**Protein content of human MIA PaCa-2 pancreatic cancer cells carrying a non-targeting control shRNA (1 to 243 of 1947)**

MIA PaCa-2 is a pancreatic carcinoma cell line with a largely mesenchymal, flattened morphology. These cells were transduced with a lentiviral scrambled shRNA that targets no human gene and selected with puromycin, to serve as the control for a knockdown experiment. Whole-cell lysates were digested with trypsin and measured by label-free data-independent (SWATH) mass spectrometry.

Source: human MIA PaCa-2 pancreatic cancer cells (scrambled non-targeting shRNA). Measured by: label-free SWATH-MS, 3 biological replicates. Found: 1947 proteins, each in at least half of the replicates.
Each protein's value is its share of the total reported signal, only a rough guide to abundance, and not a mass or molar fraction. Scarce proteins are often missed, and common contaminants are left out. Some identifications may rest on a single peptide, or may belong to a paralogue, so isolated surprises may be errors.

| rank | symbol | description | share (%) |
| --- | --- | --- | --- |
| 1 | VIM | Vimentin | 8.5 |
| 2 | ACTB | Actin, cytoplasmic 1 | 4.3 |
| 3 | ACTG1 | Actin, cytoplasmic 2 | 2.3 |
| 4 | GAPDH | Glyceraldehyde-3-phosphate dehydrogenase | 1.8 |
| 5 | H4C1 | Histone H4 | 1.6 |
| 6 | EEF1A1 | Elongation factor 1-alpha 1 | 1.4 |
| 7 | H2BC4 | Histone H2B type 1-C/E/F/G/I | 1.4 |
| 8 | H2BC14 | Histone H2B type 1-M | 1.3 |
| 9 | TPI1 | Triosephosphate isomerase | 1.3 |
| 10 | H2BC26 | Histone H2B type 3-B | 1.2 |
| 11 | H2BC13 | Histone H2B type 1-L | 1.2 |
| 12 | HSPA8 | Heat shock cognate 71 kDa protein | 1.1 |
| 13 | PKM | Pyruvate kinase PKM | 1.1 |
| 14 | H2AX | Histone H2AX | 1.1 |
| 15 | AHNAK | Neuroblast differentiation-associated protein AHNAK | 0.94 |
| 16 | PPIA | Peptidyl-prolyl cis-trans isomerase A | 0.91 |
| 17 | ENO1 | Alpha-enolase | 0.9 |
| 18 | H2AC1 | Histone H2A type 1-A | 0.85 |
| 19 | HSP90AB1 | Heat shock protein HSP 90-beta | 0.85 |
| 20 | HSPA9 | Stress-70 protein, mitochondrial | 0.83 |
| 21 | HSPD1 | 60 kDa heat shock protein, mitochondrial | 0.8 |
| 22 | TUBA1C | Tubulin alpha-1C chain | 0.79 |
| 23 | HSPE1 | 10 kDa heat shock protein, mitochondrial | 0.75 |
| 24 | NCL | Nucleolin | 0.74 |
| 25 | PRDX1 | Peroxiredoxin-1 | 0.69 |
| 26 | H2AC14 | Histone H2A type 1-J | 0.66 |
| 27 | TUBA1B | Tubulin alpha-1B chain | 0.6 |
| 28 | ALDOA | Fructose-bisphosphate aldolase A | 0.56 |
| 29 | EEF2 | Elongation factor 2 | 0.54 |
| 30 | HNRNPA2B1 | Heterogeneous nuclear ribonucleoproteins A2/B1 | 0.54 |
| 31 | NPM1 | Nucleophosmin | 0.51 |
| 32 | LDHA | L-lactate dehydrogenase A chain | 0.5 |
| 33 | HSP90AA1 | Heat shock protein HSP 90-alpha | 0.5 |
| 34 | HSPB1 | Heat shock protein beta-1 | 0.49 |
| 35 | ANXA2 | Annexin A2 | 0.48 |
| 36 | TUBA1A | Tubulin alpha-1A chain | 0.46 |
| 37 | UBA52 | Ubiquitin-ribosomal protein eL40 fusion protein | 0.45 |
| 38 | ANXA1 | Annexin A1 | 0.42 |
| 39 | UBA1 | Ubiquitin-like modifier-activating enzyme 1 | 0.4 |
| 40 | TUBB | Tubulin beta chain | 0.4 |
| 41 | LMNA | Prelamin-A/C | 0.38 |
| 42 | S100A6 | Protein S100-A6 | 0.38 |
| 43 | PYGB | Glycogen phosphorylase, brain form | 0.37 |
| 44 | KRT8 | Keratin, type II cytoskeletal 8 | 0.36 |
| 45 | UBC | Polyubiquitin-C | 0.35 |
| 46 | ATP5F1A | ATP synthase F(1) complex subunit alpha, mitochondrial | 0.34 |
| 47 | H1-3 | Histone H1.3 | 0.34 |
| 48 | PFN1 | Profilin-1 | 0.33 |
| 49 | SLC25A6 | ADP/ATP translocase 3 | 0.33 |
| 50 | KRT18 | Keratin, type I cytoskeletal 18 | 0.31 |
| 51 | FLNB | Filamin-B | 0.3 |
| 52 | ATP5F1B | ATP synthase F(1) complex subunit beta, mitochondrial | 0.3 |
| 53 | H1-4 | Histone H1.4 | 0.3 |
| 54 | EEF1G | Elongation factor 1-gamma | 0.29 |
| 55 | H2AC25 | Histone H2A type 3 | 0.29 |
| 56 | H2AC6 | Histone H2A type 1-C | 0.29 |
| 57 | RPLP2 | Large ribosomal subunit protein P2 | 0.28 |
| 58 | PGK1 | Phosphoglycerate kinase 1 | 0.28 |
| 59 | MDH2 | Malate dehydrogenase, mitochondrial | 0.27 |
| 60 | HNRNPK | Heterogeneous nuclear ribonucleoprotein K | 0.27 |
| 61 | PHB1 | Prohibitin 1 | 0.26 |
| 62 | HSPA5 | Endoplasmic reticulum chaperone BiP | 0.26 |
| 63 | PRDX6 | Peroxiredoxin-6 | 0.25 |
| 64 | HSPA4 | Heat shock 70 kDa protein 4 | 0.25 |
| 65 | EIF4A1 | Eukaryotic initiation factor 4A-I | 0.24 |
| 66 | CLTC | Clathrin heavy chain 1 | 0.24 |
| 67 | PDIA3 | Protein disulfide-isomerase A3 | 0.24 |
| 68 | H1-5 | Histone H1.5 | 0.23 |
| 69 | CD44 | CD44 antigen | 0.23 |
| 70 | H3-4 | Histone H3.1t | 0.23 |
| 71 | MIF | Macrophage migration inhibitory factor | 0.23 |
| 72 | RPS3 | Small ribosomal subunit protein uS3 | 0.23 |
| 73 | CFL1 | Cofilin-1 | 0.23 |
| 74 | YWHAQ | 14-3-3 protein theta | 0.22 |
| 75 | PRKDC | DNA-dependent protein kinase catalytic subunit | 0.22 |
| 76 | PSAP | Prosaposin | 0.22 |
| 77 | RAN | GTP-binding nuclear protein Ran | 0.21 |
| 78 | SLC25A5 | ADP/ATP translocase 2 | 0.21 |
| 79 | CANX | Calnexin | 0.21 |
| 80 | RACK1 | Small ribosomal subunit protein RACK1 | 0.21 |
| 81 | VCL | Vinculin | 0.2 |
| 82 | RPS4X | Small ribosomal subunit protein eS4, X isoform | 0.2 |
| 83 | HSP90B1 | Endoplasmin | 0.2 |
| 84 | RPL4 | Large ribosomal subunit protein uL4 | 0.19 |
| 85 | HNRNPC | Heterogeneous nuclear ribonucleoproteins C1/C2 | 0.19 |
| 86 | PHB2 | Prohibitin-2 | 0.19 |
| 87 | RPL6 | Large ribosomal subunit protein eL6 | 0.19 |
| 88 | YWHAE | 14-3-3 protein epsilon | 0.19 |
| 89 | STMN1 | Stathmin | 0.19 |
| 90 | CCT8 | T-complex protein 1 subunit theta | 0.19 |
| 91 | YWHAZ | 14-3-3 protein zeta/delta | 0.19 |
| 92 | TUFM | Elongation factor Tu, mitochondrial | 0.19 |
| 93 | S100A4 | Protein S100-A4 | 0.19 |
| 94 | GDI2 | Rab GDP dissociation inhibitor beta | 0.19 |
| 95 | HNRNPU | Heterogeneous nuclear ribonucleoprotein U | 0.18 |
| 96 | TBCA | Tubulin-specific chaperone A | 0.18 |
| 97 | EEF1B2 | Elongation factor 1-beta | 0.18 |
| 98 | VDAC1 | Non-selective voltage-gated ion channel VDAC1 | 0.17 |
| 99 | RPL7 | Large ribosomal subunit protein uL30 | 0.17 |
| 100 | PEBP1 | Phosphatidylethanolamine-binding protein 1 | 0.17 |
| 101 | DDX5 | Probable ATP-dependent RNA helicase DDX5 | 0.16 |
| 102 | NME2 | Nucleoside diphosphate kinase B | 0.16 |
| 103 | NME1 | Nucleoside diphosphate kinase A | 0.16 |
| 104 | FASN | Fatty acid synthase | 0.16 |
| 105 | P62158 |  | 0.16 |
| 106 | ACTN4 | Alpha-actinin-4 | 0.16 |
| 107 | RPS25 | Small ribosomal subunit protein eS25 | 0.16 |
| 108 | TXN | Thioredoxin | 0.16 |
| 109 | DDX39B | Spliceosome RNA helicase DDX39B | 0.16 |
| 110 | MT2A | Metallothionein-2 | 0.16 |
| 111 | HSPA6 | Heat shock 70 kDa protein 6 | 0.16 |
| 112 | LMNB1 | Lamin-B1 | 0.16 |
| 113 | RPSA | Small ribosomal subunit protein uS2 | 0.16 |
| 114 | VCP | Transitional endoplasmic reticulum ATPase | 0.16 |
| 115 | HNRNPA1 | Heterogeneous nuclear ribonucleoprotein A1 | 0.15 |
| 116 | CCT3 | T-complex protein 1 subunit gamma | 0.15 |
| 117 | TKT | Transketolase | 0.15 |
| 118 | STIP1 | Stress-induced-phosphoprotein 1 | 0.15 |
| 119 | CLIC1 | Chloride intracellular channel protein 1 | 0.14 |
| 120 | KPNB1 | Importin subunit beta-1 | 0.14 |
| 121 | RPLP0 | Large ribosomal subunit protein uL10 | 0.14 |
| 122 | HNRNPD | Heterogeneous nuclear ribonucleoprotein D0 | 0.14 |
| 123 | LGALS1 | Galectin-1 | 0.14 |
| 124 | RPL7A | Large ribosomal subunit protein eL8 | 0.14 |
| 125 | HNRNPDL | Heterogeneous nuclear ribonucleoprotein D-like | 0.13 |
| 126 | TPM1 | Tropomyosin alpha-1 chain | 0.13 |
| 127 | SET | Protein SET | 0.13 |
| 128 | PDIA6 | Protein disulfide-isomerase A6 | 0.13 |
| 129 | TGM2 | Protein-glutamine gamma-glutamyltransferase 2 | 0.13 |
| 130 | MYH9 | Myosin-9 | 0.13 |
| 131 | C1QBP | Complement component 1 Q subcomponent-binding protein, mitochondrial | 0.13 |
| 132 | RPS16 | Small ribosomal subunit protein uS9 | 0.13 |
| 133 | RPS9 | Small ribosomal subunit protein uS4 | 0.13 |
| 134 | MT1E | Metallothionein-1E | 0.13 |
| 135 | LGALS3 | Galectin-3 | 0.13 |
| 136 | PGD | 6-phosphogluconate dehydrogenase, decarboxylating | 0.13 |
| 137 | RAB7A | Ras-related protein Rab-7a | 0.13 |
| 138 | PARK7 | Parkinson disease protein 7 | 0.13 |
| 139 | RPS8 | Small ribosomal subunit protein eS8 | 0.13 |
| 140 | PHGDH | D-3-phosphoglycerate dehydrogenase | 0.13 |
| 141 | H2BC5 | Histone H2B type 1-D | 0.13 |
| 142 | SOD1 | Superoxide dismutase [Cu-Zn] | 0.13 |
| 143 | FUBP1 | Far upstream element-binding protein 1 | 0.12 |
| 144 | TCP1 | T-complex protein 1 subunit alpha | 0.12 |
| 145 | ATIC | Bifunctional purine biosynthesis protein ATIC | 0.12 |
| 146 | HINT1 | Adenosine 5'-monophosphoramidase HINT1 | 0.12 |
| 147 | TPM3 | Tropomyosin alpha-3 chain | 0.12 |
| 148 | CCT4 | T-complex protein 1 subunit delta | 0.12 |
| 149 | PABPC1 | Polyadenylate-binding protein 1 | 0.12 |
| 150 | ANXA6 | Annexin A6 | 0.12 |
| 151 | RPS6 | Small ribosomal subunit protein eS6 | 0.12 |
| 152 | DHX9 | ATP-dependent RNA helicase A | 0.12 |
| 153 | MAP4 | Microtubule-associated protein 4 | 0.12 |
| 154 | EZR | Ezrin | 0.12 |
| 155 | RPS18 | Small ribosomal subunit protein uS13 | 0.12 |
| 156 | P4HB | Protein disulfide-isomerase | 0.12 |
| 157 | TUBB4B | Tubulin beta-4B chain | 0.12 |
| 158 | MDH1 | Malate dehydrogenase, cytoplasmic | 0.12 |
| 159 | XRCC6 | X-ray repair cross-complementing protein 6 | 0.12 |
| 160 | SRSF1 | Serine/arginine-rich splicing factor 1 | 0.11 |
| 161 | H2BC9 | Histone H2B type 1-H | 0.11 |
| 162 | RPS5 | Small ribosomal subunit protein uS7 | 0.11 |
| 163 | CSE1L | Exportin-2 | 0.11 |
| 164 | CCT5 | T-complex protein 1 subunit epsilon | 0.11 |
| 165 | RPL27A | Large ribosomal subunit protein uL15 | 0.11 |
| 166 | HADHA | Trifunctional enzyme subunit alpha, mitochondrial | 0.11 |
| 167 | RPS2 | Small ribosomal subunit protein uS5 | 0.11 |
| 168 | FLNA | Filamin-A | 0.11 |
| 169 | PRDX5 | Peroxiredoxin-5, mitochondrial | 0.11 |
| 170 | SFPQ | Splicing factor, proline- and glutamine-rich | 0.11 |
| 171 | H2BC17 | Histone H2B type 1-O | 0.11 |
| 172 | RPL13 | Large ribosomal subunit protein eL13 | 0.11 |
| 173 | SYNCRIP | Heterogeneous nuclear ribonucleoprotein Q | 0.11 |
| 174 | TPD52L2 | Tumor protein D54 | 0.11 |
| 175 | CCT2 | T-complex protein 1 subunit beta | 0.11 |
| 176 | TALDO1 | Transaldolase | 0.1 |
| 177 | RPL18 | Large ribosomal subunit protein eL18 | 0.1 |
| 178 | EIF5A | Eukaryotic translation initiation factor 5A-1 | 0.1 |
| 179 | LRPPRC | Leucine-rich PPR motif-containing protein, mitochondrial | 0.1 |
| 180 | TUBB6 | Tubulin beta-6 chain | 0.1 |
| 181 | HNRNPM | Heterogeneous nuclear ribonucleoprotein M | 0.1 |
| 182 | RNH1 | Ribonuclease inhibitor | 0.1 |
| 183 | GART | Trifunctional purine biosynthetic protein adenosine-3 | 0.1 |
| 184 | RPS19 | Small ribosomal subunit protein eS19 | 0.1 |
| 185 | RPS3A | Small ribosomal subunit protein eS1 | 0.1 |
| 186 | RPL10A | Large ribosomal subunit protein uL1 | 0.1 |
| 187 | S100A11 | Protein S100-A11 | 0.1 |
| 188 | LRRC59 | Leucine-rich repeat-containing protein 59 | 0.099 |
| 189 | RPS13 | Small ribosomal subunit protein uS15 | 0.098 |
| 190 | ANXA5 | Annexin A5 | 0.098 |
| 191 | PPIB | Peptidyl-prolyl cis-trans isomerase B | 0.097 |
| 192 | CCT7 | T-complex protein 1 subunit eta | 0.097 |
| 193 | MYL6 | Myosin light polypeptide 6 | 0.097 |
| 194 | PLEC | Plectin | 0.095 |
| 195 | CAP1 | Adenylyl cyclase-associated protein 1 | 0.094 |
| 196 | GLO1 | Lactoylglutathione lyase | 0.093 |
| 197 | VDAC2 | Non-selective voltage-gated ion channel VDAC2 | 0.093 |
| 198 | RPN1 | Dolichyl-diphosphooligosaccharide--protein glycosyltransferase subunit 1 | 0.092 |
| 199 | GSTO1 | Glutathione S-transferase omega-1 | 0.092 |
| 200 | MTHFD1 | C-1-tetrahydrofolate synthase, cytoplasmic | 0.091 |
| 201 | GOT2 | Aspartate aminotransferase, mitochondrial | 0.09 |
| 202 | GSTP1 | Glutathione S-transferase P | 0.089 |
| 203 | RAD23B | UV excision repair protein RAD23 homolog B | 0.089 |
| 204 | EEF1D | Elongation factor 1-delta | 0.087 |
| 205 | YWHAG | 14-3-3 protein gamma | 0.087 |
| 206 | IQGAP1 | Ras GTPase-activating-like protein IQGAP1 | 0.086 |
| 207 | HNRNPH1 | Heterogeneous nuclear ribonucleoprotein H | 0.085 |
| 208 | ANP32A | Acidic leucine-rich nuclear phosphoprotein 32 family member A | 0.085 |
| 209 | RPLP1 | Large ribosomal subunit protein P1 | 0.084 |
| 210 | H1-2 | Histone H1.2 | 0.082 |
| 211 | RPS12 | Small ribosomal subunit protein eS12 | 0.082 |
| 212 | RPS20 | Small ribosomal subunit protein uS10 | 0.082 |
| 213 | ATP1A1 | Sodium/potassium-transporting ATPase subunit alpha-1 | 0.082 |
| 214 | CCT6A | T-complex protein 1 subunit zeta | 0.081 |
| 215 | G3BP1 | Ras GTPase-activating protein-binding protein 1 | 0.081 |
| 216 | AHCY | Adenosylhomocysteinase | 0.081 |
| 217 | GARS1 | Glycine--tRNA ligase | 0.081 |
| 218 | HSPA1B | Heat shock 70 kDa protein 1B | 0.081 |
| 219 | SRSF7 | Serine/arginine-rich splicing factor 7 | 0.08 |
| 220 | PCBP1 | Poly(rC)-binding protein 1 | 0.08 |
| 221 | RPS7 | Small ribosomal subunit protein eS7 | 0.078 |
| 222 | ACLY | ATP-citrate synthase | 0.078 |
| 223 | MSN | Moesin | 0.078 |
| 224 | SRSF2 | Serine/arginine-rich splicing factor 2 | 0.078 |
| 225 | HSPH1 | Heat shock protein 105 kDa | 0.077 |
| 226 | HNRNPAB | Heterogeneous nuclear ribonucleoprotein A/B | 0.076 |
| 227 | PTMS | Parathymosin | 0.076 |
| 228 | CTTN | Src substrate cortactin | 0.076 |
| 229 | RPS15A | Small ribosomal subunit protein uS8 | 0.076 |
| 230 | CFL2 | Cofilin-2 | 0.075 |
| 231 | SERBP1 | SERPINE1 mRNA-binding protein 1 | 0.075 |
| 232 | PSMA7 | Proteasome subunit alpha type-7 | 0.074 |
| 233 | TFRC | Transferrin receptor protein 1 | 0.074 |
| 234 | RPL8 | Large ribosomal subunit protein uL2 | 0.074 |
| 235 | MCM3 | DNA replication licensing factor MCM3 | 0.074 |
| 236 | KHSRP | Far upstream element-binding protein 2 | 0.073 |
| 237 | TXNRD1 | Thioredoxin reductase 1, cytoplasmic | 0.073 |
| 238 | SUB1 | Activated RNA polymerase II transcriptional coactivator p15 | 0.073 |
| 239 | TUBB4A | Tubulin beta-4A chain | 0.073 |
| 240 | DDX21 | Nucleolar RNA helicase 2 | 0.072 |
| 241 | EIF4H | Eukaryotic translation initiation factor 4H | 0.071 |
| 242 | PRKCSH | Glucosidase 2 subunit beta | 0.071 |
| 243 | TAGLN2 | Transgelin-2 | 0.07 |

Vimentin leads the list, ahead of the cytoplasmic actins, consistent with the mesenchymal character of this line, although keratins 8 and 18 are also detected. Core histones, glycolytic enzymes (GAPDH, triosephosphate isomerase, pyruvate kinase, enolase, aldolase, lactate dehydrogenase A) and chaperones of the HSP70, HSP90 and mitochondrial HSP60/HSP10 families make up much of the rest of the top.